== hsp90ab1 (Heat shock protein HSP 90-beta), Danio rerio ==

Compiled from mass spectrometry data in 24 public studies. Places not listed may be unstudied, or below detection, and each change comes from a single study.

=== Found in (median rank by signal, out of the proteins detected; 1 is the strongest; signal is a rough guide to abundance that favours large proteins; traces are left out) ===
sperm  #11 of 4700 (1 study)
testis  #13 of 1100 (1 study)
embryo  #29 of 3800 (3 studies, 25 to 170)
retina  #27 of 1300 (1 study)
PAC2 cells  #65 of 6400 (1 study)
brain  #34 of 800 (1 study)
endothelial cells  #60 of 2000 (1 study)
larva  #51 of 1300 (3 studies, 27 to 68)
liver  #110 of 5200 (1 study)
gut  #51 of 480 (1 study)
gastrointestinal tract  #97 of 1700 (1 study)
larval trunk  #210 of 5700 (1 study)
atrium  #280 of 5300 (1 study)
eye  #180 of 1700 (2 studies, 130 to 240)
ventricle  #320 of 5000 (1 study)
tectum and habenula  #150 of 720 (1 study)
telencephalon  #160 of 700 (1 study)
medulla oblongata  #170 of 580 (1 study)
heart  #280 of 1200 (1 study)
heart ventricle  #260 of 440 (1 study)

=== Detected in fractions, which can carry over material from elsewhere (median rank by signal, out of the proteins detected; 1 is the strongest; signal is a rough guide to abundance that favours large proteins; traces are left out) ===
retina photoreceptors, outer segments  #100 of 1000 (1 study)
lens, cortex  #250 of 1600 (1 study)
skeletal muscle, mitochondria  #260 of 1100 (1 study)
lens, nucleus  #320 of 1500 (1 study)

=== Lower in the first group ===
day 28 (late stationary phase) vs day 4 (early exponential phase) [zebrafish PAC2 embryonic cell line cultured cells]: 1.6x (n=3)